# inorganic diphosphatase (VIT_08s0040g02470) in Vitis vinifera

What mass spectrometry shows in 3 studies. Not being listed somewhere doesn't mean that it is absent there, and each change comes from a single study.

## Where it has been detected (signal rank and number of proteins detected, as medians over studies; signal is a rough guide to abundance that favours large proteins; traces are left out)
- berry mesocarp  no. 300 of 1400 (1 study)
- berry skin  no. 610 of 1000 (1 study)
- berry skin (Vitis vinifera with Vitis berlandieri with Vitis riparia)  no. 660 of 1000 (1 study)
- young leaf  no. 1200 of 2400 (1 study)
- leaf  no. 1400 of 2900 (1 study)
- leaf (Vitis vinifera with Grapevine red blotch virus)  no. 1400 of 3000 (1 study)
- young leaf (Vitis vinifera with Grapevine red blotch virus)  no. 1400 of 2400 (1 study)
- leaf petiole (Vitis vinifera with Grapevine red blotch virus)  no. 1900 of 4000 (1 study)
- leaf petiole  no. 2000 of 3900 (1 study)

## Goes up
- berry mesocarp of Niagara Rosada grapevine; veraison vs pre-veraison: 1.6-fold (n=3)
- berry mesocarp of Niagara Rosada grapevine; post-veraison vs pre-veraison: 1.8-fold (n=3)